Indole-3-acetic acid-amido synthetase GH3.5 (GH3.5), Arabidopsis thaliana [O81829]

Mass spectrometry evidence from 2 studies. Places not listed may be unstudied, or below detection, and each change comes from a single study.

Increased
- 12-day-old Arabidopsis thaliana seedlings; snap33-1 mutant vs wild type: 2× (n=3)
- Arabidopsis thaliana Col-0 plants; carbon starvation vs control with carbon: 7× (n=4)
- Arabidopsis thaliana plants; carbon starvation vs control with carbon, in atg5 knockout: 19× (n=4)
- Arabidopsis thaliana plants; carbon starvation vs control with carbon, in atg7 knockout: 1.5× (n=4)
- Arabidopsis thaliana plants; carbon starvation vs control with carbon, in atg8 nine-gene mutant: 14× (n=4)